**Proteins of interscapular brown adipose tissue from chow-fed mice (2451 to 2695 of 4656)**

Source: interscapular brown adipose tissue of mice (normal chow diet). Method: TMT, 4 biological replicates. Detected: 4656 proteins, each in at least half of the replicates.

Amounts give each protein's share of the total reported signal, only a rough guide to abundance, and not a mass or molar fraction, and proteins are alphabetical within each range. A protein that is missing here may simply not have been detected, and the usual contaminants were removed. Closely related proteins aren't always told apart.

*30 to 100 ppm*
gene_name	protein_name
Acp5	Tartrate-resistant acid phosphatase type 5
Acy1	Aminoacylase-1
Agps	Alkyldihydroxyacetonephosphate synthase, peroxisomal
Akr7a2	Aflatoxin B1 aldehyde reductase member 2
Alpl	Alkaline phosphatase, tissue-nonspecific isozyme
Ank3	S4R1S2_MOUSE Ankyrin-3
Ankfy1	Rabankyrin-5
Ankh	Mineralization regulator ANKH
Ankhd1	E9PUR0_MOUSE Protein Ankhd1
Ankrd44	Serine/threonine-protein phosphatase 6 regulatory ankyrin repeat subunit B
Anks1a	Ankyrin repeat and SAM domain-containing protein 1A
Ap2b1	AP-2 complex subunit beta
Arhgap29	Rho GTPase-activating protein 29
Arpc1a	Actin-related protein 2/3 complex subunit 1A
Art3	Ecto-ADP-ribosyltransferase 3
As3mt	Arsenite methyltransferase
Atp2a1	Sarcoplasmic/endoplasmic reticulum calcium ATPase 1
Atpaf2	ATP synthase mitochondrial F1 complex assembly factor 2
Bag1	BAG family molecular chaperone regulator 1
Bet1	BET1 homolog
Btaf1	E9QAE3_MOUSE Protein Btaf1
Btnl9	Butyrophilin-like protein 9
Camsap2	Calmodulin-regulated spectrin-associated protein 2
Capza1	F-actin-capping protein subunit alpha-1
Capza2	F-actin-capping protein subunit alpha-2
Ccdc124	Coiled-coil domain-containing protein 124
Ccdc47	PAT complex subunit CCDC47
Ccz1	Vacuolar fusion protein CCZ1 homolog
Cd200	OX-2 membrane glycoprotein
Cdk5	Cyclin-dependent kinase 5
Cdkn2aip	CDKN2A-interacting protein
Cds2	Phosphatidate cytidylyltransferase 2
Cep170	Centrosomal protein of 170 kDa
Chmp1a	Charged multivesicular body protein 1a
Chp1	Calcineurin B homologous protein 1
Cnbp	CCHC-type zinc finger nucleic acid binding protein
Cnn1	Calponin-1
Coa6	Cytochrome c oxidase assembly factor 6 homolog
Cog1	Conserved oligomeric Golgi complex subunit 1
Col6a5	Collagen alpha-5(VI) chain
Coq7	NADPH-dependent 3-demethoxyubiquinone 3-hydroxylase, mitochondrial
Csnk1d	Casein kinase I isoform delta
Ctif	CBP80/20-dependent translation initiation factor
Ctnnbl1	Beta-catenin-like protein 1
Ctps1	CTP synthase 1
Cux1	Protein CASP
Cwc15	Spliceosome-associated protein CWC15 homolog
Dctn3	Dynactin subunit 3
Ddost	Dolichyl-diphosphooligosaccharide--protein glycosyltransferase 48 kDa subunit
Dip2a	D3Z7D3_MOUSE Disco-interacting protein 2 homolog A
Dnaaf5	Dynein axonemal assembly factor 5
Dpm1	Dolichol-phosphate mannosyltransferase subunit 1
Dut	Deoxyuridine 5'-triphosphate nucleotidohydrolase
Dynlrb1	Dynein light chain roadblock-type 1
Ebf2	Transcription factor COE2
Eefsec	Selenocysteine-specific elongation factor
Eif3f	Eukaryotic translation initiation factor 3 subunit F
Eif4b	Eukaryotic translation initiation factor 4B
Eln	Elastin
Elob	Elongin-B
Emc2	ER membrane protein complex subunit 2
Eml4	Echinoderm microtubule-associated protein-like 4
Exoc1	Exocyst complex component 1
Exosc8	Exosome complex component RRP43
Fah	Fumarylacetoacetase
Farp2	FERM, ARHGEF and pleckstrin domain-containing protein 2
Fau	Ubiquitin-like FUBI-ribosomal protein eS30 fusion protein
Fbn2	Fibrillin-2
Fggy	FGGY carbohydrate kinase domain-containing protein
Fryl	F8VQ05_MOUSE Protein Fryl
Gatad2b	Transcriptional repressor p66-beta
Gbp6	L7N1X8_MOUSE Protein Gbp6
Gclm	Glutamate--cysteine ligase regulatory subunit
Gde1	Glycerophosphodiester phosphodiesterase 1
Gfm2	Ribosome-releasing factor 2, mitochondrial
Gga2	ADP-ribosylation factor-binding protein GGA2
Gkap1	G kinase-anchoring protein 1
Gltp	Glycolipid transfer protein
Gm4788	E9Q8B5_MOUSE Protein Gm4788
Gosr2	Golgi SNAP receptor complex member 2
Grb14	Growth factor receptor-bound protein 14
Gtpbp4	GTP-binding protein 4
Gucy1a1	Guanylate cyclase soluble subunit alpha-1
Gusb	Beta-glucuronidase
Hddc2	5'-deoxynucleotidase HDDC2
Herc1	E9PZP8_MOUSE Protein Herc1
Hnrnph1	Heterogeneous nuclear ribonucleoprotein H
Hnrnpr	Q8VHM5_MOUSE Heterogeneous nuclear ribonucleoprotein R
Hs1bp3	HCLS1-binding protein 3
Hsd17b11	Estradiol 17-beta-dehydrogenase 11
Ifi204	E9QKL6_MOUSE Interferon-activable protein 204
Ifi47	Q61635_MOUSE GTP-binding protein
Ifngr1	Interferon gamma receptor 1
Ikbip	Inhibitor of nuclear factor kappa-B kinase-interacting protein
Il16	Pro-interleukin-16
Inpp5a	Inositol polyphosphate-5-phosphatase A
Itgb2	Integrin beta-2
Kifbp	KIF-binding protein
Klc1	E9Q7C9_MOUSE Kinesin light chain 1
Klc2	D3YXZ3_MOUSE Kinesin light chain 2
Lgals12	Galectin-12
Lgals3bp	Galectin-3-binding protein
Lmcd1	LIM and cysteine-rich domains protein 1
Lrg1	Q91XL1_MOUSE Leucine-rich HEV glycoprotein (Precursor)
Luc7l2	Putative RNA-binding protein Luc7-like 2
Lyar	Cell growth-regulating nucleolar protein
Lzic	Protein LZIC
Lztfl1	Leucine zipper transcription factor-like protein 1
Map3k20	Mitogen-activated protein kinase kinase kinase 20
Map4k5	Mitogen-activated protein kinase kinase kinase kinase 5
Mapk12	Mitogen-activated protein kinase 12
Mapre2	Microtubule-associated protein RP/EB family member 2
Me2	NAD-dependent malic enzyme, mitochondrial
Mesd	LRP chaperone MESD
Metap1	Methionine aminopeptidase 1
Micall1	MICAL-like protein 1
Mindy2	Ubiquitin carboxyl-terminal hydrolase MINDY-2
Mix23	Protein MIX23
Mogs	Mannosyl-oligosaccharide glucosidase
Mpdz	Multiple PDZ domain protein
Mrpl20	Large ribosomal subunit protein bL20m
Mrpl44	Large ribosomal subunit protein mL44
Mrpl51	Large ribosomal subunit protein mL51
Mta1	Metastasis-associated protein MTA1
Myh1	Myosin-1
Myh6	Myosin-6
Myl11	Myosin regulatory light chain 11
Myo7a	Unconventional myosin-VIIa
Napg	Gamma-soluble NSF attachment protein
Neb	E9Q1W3_MOUSE Protein Neb
Nek7	Serine/threonine-protein kinase Nek7
Nenf	Neudesin
Nfib	Nuclear factor 1 B-type
Nhp2	H/ACA ribonucleoprotein complex subunit 2
Niban2	Protein Niban 2
Nit1	Deaminated glutathione amidase
Nova2	RNA-binding protein Nova-2
Nr3c1	Glucocorticoid receptor
Nrip2	Nuclear receptor-interacting protein 2
Nt5c2	Cytosolic purine 5'-nucleotidase
Nudcd2	NudC domain-containing protein 2
Nudt9	ADP-ribose pyrophosphatase, mitochondrial
Nup153	Nuclear pore complex protein Nup153
Nup160	Nuclear pore complex protein Nup160
Ociad2	OCIA domain-containing protein 2
Osbpl1a	Oxysterol-binding protein-related protein 1
Osbpl8	Oxysterol-binding protein-related protein 8
P2rx4	Q9Z257_MOUSE P2X purinoceptor
Pcmt1	Protein-L-isoaspartate(D-aspartate) O-methyltransferase
Pcna	Proliferating cell nuclear antigen
Pdap1	28 kDa heat- and acid-stable phosphoprotein
Pde6d	Retinal rod rhodopsin-sensitive cGMP 3',5'-cyclic phosphodiesterase subunit delta
Pepd	Xaa-Pro dipeptidase
Pex13	Peroxisomal membrane protein PEX13
Pfn2	Profilin-2
Pgm3	Phosphoacetylglucosamine mutase
Pgm5	Phosphoglucomutase-like protein 5
Pkp4	Plakophilin-4
Plaat3	Phospholipase A and acyltransferase 3
Plbd2	Putative phospholipase B-like 2
Plcg1	1-phosphatidylinositol 4,5-bisphosphate phosphodiesterase gamma-1
Pnkp	Bifunctional polynucleotide phosphatase/kinase
Podxl	Podocalyxin
Polr2b	DNA-directed RNA polymerase II subunit RPB2
Polrmt	DNA-directed RNA polymerase, mitochondrial
Pon2	Serum paraoxonase/arylesterase 2
Ppp1r7	Protein phosphatase 1 regulatory subunit 7
Ppp2cb	Serine/threonine-protein phosphatase 2A catalytic subunit beta isoform
Ppp3cb	Serine/threonine-protein phosphatase 2B catalytic subunit beta isoform
Prorp	Mitochondrial ribonuclease P catalytic subunit
Prpsap2	Phosphoribosyl pyrophosphate synthase-associated protein 2
Prxl2b	Prostamide/prostaglandin F synthase
Pter	N-acetyltaurine hydrolase
Pura	Transcriptional activator protein Pur-alpha
Pxdn	Peroxidasin homolog
Rab3a	Ras-related protein Rab-3A
Rab9a	Ras-related protein Rab-9A
Rasal2	D3YUS5_MOUSE Protein Rasal2
Rbm47	RNA-binding protein 47
Rbms1	RNA-binding motif, single-stranded-interacting protein 1
Rdh14	Retinol dehydrogenase 14
Rgl2	Ral guanine nucleotide dissociation stimulator-like 2
Rida	2-iminobutanoate/2-iminopropanoate deaminase
Rngtt	mRNA-capping enzyme
Rpia	Ribose-5-phosphate isomerase
Rps6ka1	Ribosomal protein S6 kinase alpha-1
Rps6ka3	Ribosomal protein S6 kinase alpha-3
Rps7	Small ribosomal subunit protein eS7
Rras2	Ras-related protein R-Ras2
Sar1a	Small COPII coat GTPase SAR1A
Sart1	U4/U6.U5 tri-snRNP-associated protein 1
Scyl2	SCY1-like protein 2
Sec14l4	SEC14-like protein 4
Serpinf2	Alpha-2-antiplasmin
Sirt4	NAD-dependent protein lipoamidase sirtuin-4, mitochondrial
Sirt5	NAD-dependent protein deacylase sirtuin-5, mitochondrial
Slc12a4	Solute carrier family 12 member 4
Slc44a3	Choline transporter-like protein 3
Sntb2	Beta-2-syntrophin
Snw1	SNW domain-containing protein 1
Snx14	Sorting nexin-14
Sqor	Sulfide:quinone oxidoreductase, mitochondrial
Stard13	StAR-related lipid transfer protein 13
Stard5	StAR-related lipid transfer protein 5
Stau1	A2A5R8_MOUSE Double-stranded RNA-binding protein Staufen homolog 1
Stbd1	Starch-binding domain-containing protein 1
Stk26	Serine/threonine-protein kinase 26
Stx6	Syntaxin-6
Sugct	Succinyl-CoA:glutarate CoA-transferase
Supt5h	Transcription elongation factor SPT5
Syn2	Synapsin-2
Synrg	Synergin gamma
Sypl1	Synaptophysin-like protein 1
Tbc1d2	TBC1 domain family member 2A
Thnsl2	Threonine synthase-like 2
Thumpd3	tRNA (guanine(6)-N(2))-methyltransferase THUMP3
Tle3	Transducin-like enhancer protein 3
Tmem120a	Transmembrane protein 120A
Tmx2	Thioredoxin-related transmembrane protein 2
Tmx4	Thioredoxin-related transmembrane protein 4
Tnpo3	Transportin-3
Tns3	Tensin-3
Tomm5	Mitochondrial import receptor subunit TOM5 homolog
Tpm2	Tropomyosin beta chain
Tra2b	Transformer-2 protein homolog beta
Trappc1	Trafficking protein particle complex subunit 1
Trappc3	Trafficking protein particle complex subunit 3
Trappc9	Trafficking protein particle complex subunit 9
Trim32	E3 ubiquitin-protein ligase TRIM32
Tuba4a	Tubulin alpha-4A chain
Tubb1	Tubulin beta-1 chain
Txndc17	Thioredoxin domain-containing protein 17
Ube2j1	Ubiquitin-conjugating enzyme E2 J1
Ubxn1	UBX domain-containing protein 1
Uckl1	Uridine-cytidine kinase-like 1
Ufc1	Ubiquitin-fold modifier-conjugating enzyme 1
Ufm1	Ubiquitin-fold modifier 1
Usp10	Ubiquitin carboxyl-terminal hydrolase 10
Vps26a	Vacuolar protein sorting-associated protein 26A
Wapl	Wings apart-like protein homolog
Xpo7	Exportin-7
Zer1	Protein zer-1 homolog
Zfand6	AN1-type zinc finger protein 6
Zfr	Zinc finger RNA-binding protein
Znfx1	NFX1-type zinc finger-containing protein 1